## RHTO_04595 – Proteophosphoglycan ppg1, Rhodotorula toruloides [M7WUZ9]

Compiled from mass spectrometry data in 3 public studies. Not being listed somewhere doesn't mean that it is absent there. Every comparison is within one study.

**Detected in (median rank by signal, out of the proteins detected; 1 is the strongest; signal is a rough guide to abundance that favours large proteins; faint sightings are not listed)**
  cultured cells — rank 400 of 2800 (3 studies, 190 to 980)

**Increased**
  Rhodotorula toruloides cells grown on xylose in batch bioreactors; 120 h stationary phase vs 48 h exponential phase: 1.9× (n=3)
  Rhodotorula toruloides cells grown on xylose in batch bioreactors; 168 h late stationary phase vs 48 h exponential phase: 2.2× (n=3)
  Rhodotorula toruloides cells grown on xylose in batch bioreactors; adapted strain with 20 mmol/L H2O2 (171 h) vs parental strain without H2O2 (168 h), both in late stationary phase: 1.8× (n=3)